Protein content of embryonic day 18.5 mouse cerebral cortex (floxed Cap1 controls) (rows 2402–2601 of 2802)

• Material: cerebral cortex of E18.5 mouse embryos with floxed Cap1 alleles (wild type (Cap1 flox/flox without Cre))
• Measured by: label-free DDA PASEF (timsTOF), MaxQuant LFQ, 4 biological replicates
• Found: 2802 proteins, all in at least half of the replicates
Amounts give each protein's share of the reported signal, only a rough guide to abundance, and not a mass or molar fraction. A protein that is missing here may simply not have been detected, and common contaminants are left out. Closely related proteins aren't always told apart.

| rank | gene name | name | abundance (ppm) | found in |
| --- | --- | --- | --- | --- |
| 2402 | Dnmt3a | DNA (cytosine-5)-methyltransferase 3A | 33 | 4/4 |
| 2403 | Pdcl | Phosducin-like protein | 33 | 4/4 |
| 2404 | Jup | Junction plakoglobin | 32 | 4/4 |
| 2405 | Mrpl53 | Large ribosomal subunit protein mL53 | 32 | 4/4 |
| 2406 | Flii | Protein flightless-1 homolog | 32 | 4/4 |
| 2407 | Wdr70 | WD repeat-containing protein 70 | 32 | 2/4 |
| 2408 | Cwf19l1 | CWF19-like protein 1 | 32 | 3/4 |
| 2409 | Mrpl19 | Large ribosomal subunit protein bL19m | 32 | 4/4 |
| 2410 | Zer1 | Protein zer-1 homolog | 32 | 2/4 |
| 2411 | Rrp1 | Ribosomal RNA processing protein 1 homolog A | 32 | 2/4 |
| 2412 | Naxd | ATP-dependent (S)-NAD(P)H-hydrate dehydratase | 32 | 2/4 |
| 2413 | Carmil3 | Capping protein, Arp2/3 and myosin-I linker protein 3 | 32 | 4/4 |
| 2414 | Naa35 | N-alpha-acetyltransferase 35, NatC auxiliary subunit | 32 | 4/4 |
| 2415 | Faim | Fas apoptotic inhibitory molecule 1 | 32 | 3/4 |
| 2416 | Nudt2 | Bis(5'-nucleosyl)-tetraphosphatase [asymmetrical] | 32 | 4/4 |
| 2417 | Sox11 | Transcription factor SOX-11 | 32 | 2/4 |
| 2418 | Camk4 | Calcium/calmodulin-dependent protein kinase type IV | 32 | 3/4 |
| 2419 | Ndufb6 | NADH dehydrogenase [ubiquinone] 1 beta subcomplex subunit 6 | 32 | 3/4 |
| 2420 | Pias2 | E3 SUMO-protein ligase PIAS2 | 32 | 3/4 |
| 2421 | Setd1a | Histone-lysine N-methyltransferase SETD1A | 32 | 3/4 |
| 2422 | Abcf3 | ATP-binding cassette sub-family F member 3 | 32 | 4/4 |
| 2423 | Pdcd11 | Protein RRP5 homolog | 32 | 4/4 |
| 2424 | Stx18 | Syntaxin-18 | 32 | 4/4 |
| 2425 | Lnpk | Endoplasmic reticulum junction formation protein lunapark | 32 | 4/4 |
| 2426 | Ccdc6 | Coiled-coil domain-containing protein 6 | 32 | 3/4 |
| 2427 | Nacad | NAC-alpha domain-containing protein 1 | 32 | 4/4 |
| 2428 | Atp5mk | ATP synthase F(0) complex subunit k, mitochondrial | 32 | 2/4 |
| 2429 | Aldh1b1 | Aldehyde dehydrogenase X, mitochondrial | 31 | 4/4 |
| 2430 | Hdac1 | Histone deacetylase 1 | 31 | 4/4 |
| 2431 | Bcap31 | B-cell receptor-associated protein 31 | 31 | 4/4 |
| 2432 | Ep400 | E1A-binding protein p400 | 31 | 4/4 |
| 2433 | Cenpc | Centromere protein C | 31 | 3/4 |
| 2434 | Ppip5k2 | Inositol hexakisphosphate and diphosphoinositol-pentakisphosphate kinase 2 | 31 | 4/4 |
| 2435 | Aktip | AKT-interacting protein | 31 | 2/4 |
| 2436 | Nudcd3 | NudC domain-containing protein 3 | 31 | 4/4 |
| 2437 | Cbl | E3 ubiquitin-protein ligase CBL | 31 | 4/4 |
| 2438 | Gcdh | Glutaryl-CoA dehydrogenase, mitochondrial | 31 | 2/4 |
| 2439 | Nt5c3a | Cytosolic 5'-nucleotidase 3A | 31 | 4/4 |
| 2440 | Wdr45b | WD repeat domain phosphoinositide-interacting protein 3 | 31 | 4/4 |
| 2441 | Galnt2 | Polypeptide N-acetylgalactosaminyltransferase 2 | 31 | 2/4 |
| 2442 | Mprip | Myosin phosphatase Rho-interacting protein | 31 | 4/4 |
| 2443 | Ppp6r3 | Serine/threonine-protein phosphatase 6 regulatory subunit 3 | 31 | 3/4 |
| 2444 | Eloc | Elongin-C | 31 | 4/4 |
| 2445 | Trmt61a | tRNA (adenine(58)-N(1))-methyltransferase catalytic subunit TRMT61A | 31 | 4/4 |
| 2446 | Sh2b1 | SH2B adapter protein 1 | 31 | 4/4 |
| 2447 | Cttnbp2nl | CTTNBP2 N-terminal-like protein | 31 | 3/4 |
| 2448 | Xrn1 | 5'-3' exoribonuclease 1 | 31 | 4/4 |
| 2449 | Phyhipl | Phytanoyl-CoA hydroxylase-interacting protein-like | 30 | 4/4 |
| 2450 | Mef2c/Mef2a/Mef2d | Myocyte-specific enhancer factor 2C | 30 | 4/4 |
| 2451 | Tlk2/Tlk1 | Serine/threonine-protein kinase tousled-like 2 | 30 | 4/4 |
| 2452 | Relch | RAB11-binding protein RELCH | 30 | 4/4 |
| 2453 | Bcl2l13 | Bcl-2-like protein 13 | 30 | 4/4 |
| 2454 | Dnaja3 | DnaJ homolog subfamily A member 3, mitochondrial | 30 | 4/4 |
| 2455 | Gramd4 | GRAM domain-containing protein 4 | 30 | 4/4 |
| 2456 | Pik3r4 | Phosphoinositide 3-kinase regulatory subunit 4 | 30 | 2/4 |
| 2457 | Pacsin1 | Protein kinase C and casein kinase substrate in neurons protein 1 | 30 | 4/4 |
| 2458 | Fkbp15 | FK506-binding protein 15 | 30 | 4/4 |
| 2459 | Clasrp | CLK4-associating serine/arginine rich protein | 30 | 3/4 |
| 2460 | Gatad2a | Transcriptional repressor p66 alpha | 30 | 4/4 |
| 2461 | Vps11 | Vacuolar protein sorting-associated protein 11 homolog | 30 | 4/4 |
| 2462 | Dhrs13 | Dehydrogenase/reductase SDR family member 13 | 30 | 2/4 |
| 2463 | Stoml2 | Stomatin-like protein 2, mitochondrial | 30 | 2/4 |
| 2464 | Pak5 | Serine/threonine-protein kinase PAK 5 | 30 | 2/4 |
| 2465 | Stub1 | E3 ubiquitin-protein ligase CHIP | 30 | 4/4 |
| 2466 | Gtf3c4 | General transcription factor 3C polypeptide 4 | 30 | 3/4 |
| 2467 | Rfc1 | Replication factor C subunit 1 | 30 | 4/4 |
| 2468 | Ahdc1 | Transcription factor Gibbin | 30 | 4/4 |
| 2469 | Golim4 | Golgi integral membrane protein 4 | 30 | 4/4 |
| 2470 | Decr1 | 2,4-dienoyl-CoA reductase [(3E)-enoyl-CoA-producing], mitochondrial | 30 | 4/4 |
| 2471 | Zwint | Outer kinetochore KNL1 complex subunit ZWINT | 30 | 4/4 |
| 2472 | Syf2 | Pre-mRNA-splicing factor SYF2 | 29 | 4/4 |
| 2473 | Gtf3c5 | General transcription factor 3C polypeptide 5 | 29 | 4/4 |
| 2474 | Pcm1 | Pericentriolar material 1 protein | 29 | 4/4 |
| 2475 | Me2 | NAD-dependent malic enzyme, mitochondrial | 29 | 4/4 |
| 2476 | Tmem214 | Transmembrane protein 214 | 29 | 4/4 |
| 2477 | Tdp1 | Tyrosyl-DNA phosphodiesterase 1 | 29 | 3/4 |
| 2478 | Gldc | Glycine dehydrogenase (decarboxylating), mitochondrial | 29 | 4/4 |
| 2479 | Ralyl | RNA-binding Raly-like protein | 29 | 4/4 |
| 2480 | Mettl16 | RNA N(6)-adenosine-methyltransferase METTL16 | 29 | 4/4 |
| 2481 | Sacs | Sacsin | 29 | 4/4 |
| 2482 | Scfd2 | Sec1 family domain-containing protein 2 | 29 | 4/4 |
| 2483 | Heatr3 | HEAT repeat-containing protein 3 | 29 | 3/4 |
| 2484 | Nrxn1 | Neurexin-1 | 29 | 3/4 |
| 2485 | Nol7 | U3 small nucleolar RNA-associated protein NOL7 | 29 | 3/4 |
| 2486 | Sec16a | Protein transport protein Sec16A | 29 | 4/4 |
| 2487 | Fnta | Protein farnesyltransferase/geranylgeranyltransferase type-1 subunit alpha | 29 | 4/4 |
| 2488 | Dnajc10 | DnaJ homolog subfamily C member 10 | 29 | 4/4 |
| 2489 | Fam118b | Protein FAM118B | 29 | 3/4 |
| 2490 | Xrcc5 | X-ray repair cross-complementing protein 5 | 29 | 3/4 |
| 2491 | Gba1 | Lysosomal acid glucosylceramidase | 29 | 4/4 |
| 2492 | Igf2r | Cation-independent mannose-6-phosphate receptor | 28 | 3/4 |
| 2493 | Cdk12 | Cyclin-dependent kinase 12 | 28 | 4/4 |
| 2494 | Tut4 | Terminal uridylyltransferase 4 | 28 | 4/4 |
| 2495 | Grk6 | G protein-coupled receptor kinase 6 | 28 | 4/4 |
| 2496 | Samd4b | Protein Smaug homolog 2 | 28 | 3/4 |
| 2497 | Mrrf | Ribosome-recycling factor, mitochondrial | 28 | 2/4 |
| 2498 | Zmym4 | Zinc finger MYM-type protein 4 | 28 | 4/4 |
| 2499 | Nav3 | Neuron navigator 3 | 28 | 3/4 |
| 2500 | Sema4c | Semaphorin-4C | 28 | 3/4 |
| 2501 | Nufip2 | FMR1-interacting protein NUFIP2 | 28 | 2/4 |
| 2502 | Sap30bp | SAP30-binding protein | 28 | 4/4 |
| 2503 | Vps16 | Vacuolar protein sorting-associated protein 16 homolog | 28 | 3/4 |
| 2504 | Pus7 | Pseudouridylate synthase 7 homolog | 28 | 4/4 |
| 2505 | Ldb2 | LIM domain-binding protein 2 | 28 | 4/4 |
| 2506 | Parn | Poly(A)-specific ribonuclease PARN | 28 | 4/4 |
| 2507 | Cdk13 | Cyclin-dependent kinase 13 | 28 | 4/4 |
| 2508 | Gprasp1 | G-protein coupled receptor-associated sorting protein 1 | 28 | 4/4 |
| 2509 | Usp24 | Ubiquitin carboxyl-terminal hydrolase 24 | 27 | 4/4 |
| 2510 | Tiam2 | Rho guanine nucleotide exchange factor TIAM2 | 27 | 4/4 |
| 2511 | Gucy1b1 | Guanylate cyclase soluble subunit beta-1 | 27 | 4/4 |
| 2512 | Mpped2 | Metallophosphoesterase MPPED2 | 27 | 3/4 |
| 2513 | Cdk9 | Cyclin-dependent kinase 9 | 27 | 3/4 |
| 2514 | Fgg | Fibrinogen gamma chain | 27 | 4/4 |
| 2515 | Afg2a | ATPase family gene 2 protein homolog A | 27 | 4/4 |
| 2516 | Trim24 | Transcription intermediary factor 1-alpha | 27 | 4/4 |
| 2517 | Vps36 | Vacuolar protein-sorting-associated protein 36 | 27 | 4/4 |
| 2518 | Scarb2 | Lysosome membrane protein 2 | 27 | 2/4 |
| 2519 | Rraga/Rragb | Ras-related GTP-binding protein A | 27 | 4/4 |
| 2520 | Prkag2 | 5'-AMP-activated protein kinase subunit gamma-2 | 27 | 4/4 |
| 2521 | Vars2 | Valine--tRNA ligase, mitochondrial | 27 | 2/4 |
| 2522 | Psme4 | Proteasome activator complex subunit 4 | 27 | 3/4 |
| 2523 | Ccnt1 | Cyclin-T1 | 27 | 4/4 |
| 2524 | Prim2 | DNA primase large subunit | 27 | 4/4 |
| 2525 | Smad5 | Mothers against decapentaplegic homolog 5 | 26 | 3/4 |
| 2526 | Sos1 | Son of sevenless homolog 1 | 26 | 4/4 |
| 2527 | Utp4 | U3 small nucleolar RNA-associated protein 4 homolog | 26 | 4/4 |
| 2528 | Emc3 | ER membrane protein complex subunit 3 | 26 | 4/4 |
| 2529 | Flnc | Filamin-C | 26 | 2/4 |
| 2530 | Ccdc93 | Coiled-coil domain-containing protein 93 | 26 | 3/4 |
| 2531 | Efr3b | Protein EFR3 homolog B | 26 | 4/4 |
| 2532 | Ccdc25 | Coiled-coil domain-containing protein 25 | 26 | 4/4 |
| 2533 | Nkiras2 | NF-kappa-B inhibitor-interacting Ras-like protein 2 | 26 | 4/4 |
| 2534 | Phf8 | Histone lysine demethylase PHF8 | 26 | 3/4 |
| 2535 | Pdp1 | [Pyruvate dehydrogenase [acetyl-transferring]]-phosphatase 1, mitochondrial | 26 | 4/4 |
| 2536 | Eif2b5 | Translation initiation factor eIF2B subunit epsilon | 26 | 2/4 |
| 2537 | Alkbh8 | tRNA (carboxymethyluridine(34)-5-O)-methyltransferase ALKBH8 | 26 | 4/4 |
| 2538 | Apeh | Acylamino-acid-releasing enzyme | 26 | 4/4 |
| 2539 | Znf532 | Zinc finger protein 532 | 26 | 4/4 |
| 2540 | Cpeb4/Cpeb2/Cpeb3 | Cytoplasmic polyadenylation element-binding protein 4 | 26 | 4/4 |
| 2541 | Ak3 | GTP:AMP phosphotransferase AK3, mitochondrial | 26 | 3/4 |
| 2542 | Wdr18 | WD repeat-containing protein 18 | 26 | 2/4 |
| 2543 | Tmcc1 | Transmembrane and coiled-coil domains protein 1 | 26 | 4/4 |
| 2544 | Tmem30a | Cell cycle control protein 50A | 25 | 4/4 |
| 2545 | Rimoc1 | RAB7A-interacting MON1-CCZ1 complex subunit 1 | 25 | 2/4 |
| 2546 | Mtmr2 | Phosphatidylinositol-3,5-bisphosphate 3-phosphatase MTMR2 | 25 | 3/4 |
| 2547 | Usp19 | Ubiquitin carboxyl-terminal hydrolase 19 | 25 | 4/4 |
| 2548 | Nat10 | RNA cytidine acetyltransferase | 25 | 2/4 |
| 2549 | Stambp | STAM-binding protein | 25 | 4/4 |
| 2550 | Akap1 | A-kinase anchor protein 1, mitochondrial | 25 | 3/4 |
| 2551 | Eef1b | Elongation factor 1-beta | 25 | 2/4 |
| 2552 | Golph3 | Golgi phosphoprotein 3 | 25 | 4/4 |
| 2553 | Pde10a | cAMP and cAMP-inhibited cGMP 3',5'-cyclic phosphodiesterase 10A | 25 | 4/4 |
| 2554 | Rexo2 | Oligoribonuclease, mitochondrial | 25 | 2/4 |
| 2555 | Nlgn3 | Neuroligin-3 | 25 | 2/4 |
| 2556 | Drap1 | Dr1-associated corepressor | 25 | 4/4 |
| 2557 | Exoc6b | Exocyst complex component 6B | 25 | 4/4 |
| 2558 | Hbs1l | HBS1-like protein | 25 | 4/4 |
| 2559 | Q8R3Y5 | Uncharacterized protein C19orf47 homolog | 25 | 3/4 |
| 2560 | Zfp37 | Zinc finger protein 37 | 24 | 4/4 |
| 2561 | Nup35 | Nucleoporin NUP35 | 24 | 3/4 |
| 2562 | Ptpa | Serine/threonine-protein phosphatase 2A activator | 24 | 2/4 |
| 2563 | Adgrl3 | Adhesion G protein-coupled receptor L3 | 24 | 4/4 |
| 2564 | Cux1 | Homeobox protein cut-like 1 | 24 | 4/4 |
| 2565 | Hbb-y | Hemoglobin subunit epsilon-Y2 | 24 | 2/4 |
| 2566 | Pde2a | cGMP-dependent 3',5'-cyclic phosphodiesterase | 24 | 3/4 |
| 2567 | Capn5 | Calpain-5 | 24 | 4/4 |
| 2568 | Gle1 | mRNA export factor GLE1 | 24 | 3/4 |
| 2569 | Plcl2 | Inactive phospholipase C-like protein 2 | 24 | 4/4 |
| 2570 | Prps2 | Ribose-phosphate pyrophosphokinase 2 | 24 | 4/4 |
| 2571 | Dhx8 | ATP-dependent RNA helicase DHX8 | 24 | 4/4 |
| 2572 | Rela | Transcription factor p65 | 24 | 4/4 |
| 2573 | Sh3glb2 | Endophilin-B2 | 24 | 4/4 |
| 2574 | Rexo4 | RNA exonuclease 4 | 24 | 4/4 |
| 2575 | Cdk2 | Cyclin-dependent kinase 2 | 24 | 4/4 |
| 2576 | Snrnp27 | U4/U6.U5 small nuclear ribonucleoprotein 27 kDa protein | 24 | 4/4 |
| 2577 | Slc4a1 | Band 3 anion transport protein | 23 | 4/4 |
| 2578 | Cpe | Carboxypeptidase E | 23 | 3/4 |
| 2579 | Gmpr2/Gmpr | GMP reductase 2 | 23 | 4/4 |
| 2580 | Ythdf1 | YTH domain-containing family protein 1 | 23 | 3/4 |
| 2581 | Nelfcd | Negative elongation factor D | 23 | 3/4 |
| 2582 | Kdm4a | Lysine-specific demethylase 4A | 23 | 3/4 |
| 2583 | Dab1 | Disabled homolog 1 | 23 | 3/4 |
| 2584 | Golga4 | Golgin subfamily A member 4 | 23 | 4/4 |
| 2585 | Septin8 | Septin-8 | 23 | 4/4 |
| 2586 | Rcbtb1 | RCC1 and BTB domain-containing protein 1 | 23 | 4/4 |
| 2587 | Map2k4 | Dual specificity mitogen-activated protein kinase kinase 4 | 22 | 3/4 |
| 2588 | Vcan | Versican core protein | 22 | 4/4 |
| 2589 | Negr1 | Neuronal growth regulator 1 | 22 | 4/4 |
| 2590 | Taf1 | Transcription initiation factor TFIID subunit 1 | 22 | 3/4 |
| 2591 | Rpl7l1 | Large ribosomal subunit protein uL30-like 1 | 22 | 4/4 |
| 2592 | Syn2 | Synapsin-2 | 22 | 2/4 |
| 2593 | Flad1 | FAD synthase | 22 | 4/4 |
| 2594 | Trmt5 | tRNA (guanine(37)-N(1))-methyltransferase | 21 | 3/4 |
| 2595 | Lman1 | Protein ERGIC-53 | 21 | 2/4 |
| 2596 | Strip1 | Striatin-interacting protein 1 | 21 | 4/4 |
| 2597 | Mettl1 | tRNA (guanine-N(7)-)-methyltransferase | 21 | 3/4 |
| 2598 | Rab6a | Ras-related protein Rab-6A | 21 | 2/4 |
| 2599 | Grk2 | Beta-adrenergic receptor kinase 1 | 21 | 4/4 |
| 2600 | Tgs1 | Trimethylguanosine synthase | 21 | 3/4 |
| 2601 | Aida | Axin interactor, dorsalization-associated protein | 21 | 4/4 |